== Steroid levels in the brain of female fetal rats from Sprague-Dawley dams on a control diet ==

Brains were collected from female fetuses of pregnant Sprague-Dawley rats fed a control diet. A targeted LC-MS/MS panel quantified pregnenolone, progesterone, corticosteroids, androgens and estrogens. The study asks how maternal zinc status and exposure to the plasticizer DEHP affect glucocorticoid and other steroid signalling reaching the developing fetus.

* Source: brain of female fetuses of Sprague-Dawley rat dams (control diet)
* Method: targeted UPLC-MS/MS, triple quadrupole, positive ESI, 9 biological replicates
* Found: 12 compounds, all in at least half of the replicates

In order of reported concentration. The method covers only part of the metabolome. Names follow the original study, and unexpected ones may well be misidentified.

Compound	Found in
Corticosterone or 11-Deoxycorticosterone	9/9
Pregnenolone	8/9
Progesterone	9/9
Estrone	9/9
Dehydroepiandrosterone	9/9
Estradiol	9/9
Aldosterone	9/9
17-Hydroxypregnenolone	8/9
11-Deoxycorticosterone	9/9
Testosterone	9/9
Cortexolone	5/9
17-Hydroxyprogesterone	7/9

Corticosterone and 11-deoxycorticosterone were quantified together as a single measurement, so the top row cannot be assigned to either one; 11-deoxycorticosterone also appears in its own row. Pregnenolone, a precursor of all steroid hormones and a known neurosteroid, ranks close to the top alongside progesterone. The ranking covers only the small set of steroids on the panel.